## SAOUHSC_00948 AI-2E family transporter, Staphylococcus aureus

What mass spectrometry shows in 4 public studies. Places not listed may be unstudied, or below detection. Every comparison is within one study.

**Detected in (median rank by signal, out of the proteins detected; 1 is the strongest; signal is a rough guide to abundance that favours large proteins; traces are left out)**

• cultured cells  rank 600 of 1400 (4 studies, 370 to 860)

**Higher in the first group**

• A549 cell infection environment vs TSB medium, in ciprofloxacin-sensitive Staphylococcus aureus (strain NCTC 8325 background): 1.8× (n=3)
• TiO2 nanotube surface vs plain 3D-printed titanium surface, in Staphylococcus aureus NCTC 8325 bacteria adhered to 3D-printed Ti-6Al-4V ELI surfaces for 8 h: 1.8× (n=3)